# Bace2 – Beta-secretase 2 in Rattus norvegicus

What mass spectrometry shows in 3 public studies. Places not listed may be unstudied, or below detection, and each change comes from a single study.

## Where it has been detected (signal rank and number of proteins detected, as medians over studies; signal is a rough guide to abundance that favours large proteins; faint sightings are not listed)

- INS-1 832/13 cells | rank 2100 of 3200 (1 study)
- INS-1E cells | rank 4900 of 10000 (1 study)

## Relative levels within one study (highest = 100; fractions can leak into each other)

- fractions of INS-1E cells: membranes 100, nucleus 77, whole 50, cytoplasm 4

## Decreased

- rat INS-1E insulinoma cells | thapsigargin 200 nM (16 h) vs untreated | 1.7-fold (n=2)
- rat INS-1E insulinoma cells | thapsigargin 200 nM (24 h) vs untreated | 1.7-fold (n=2)

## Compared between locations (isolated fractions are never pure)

- Rattus norvegicus INS-1E cells | cytoplasm vs total lysate | 18-fold lower (n=3)
- Rattus norvegicus INS-1E cells | membrane fraction vs total lysate | 1.7-fold higher (n=3)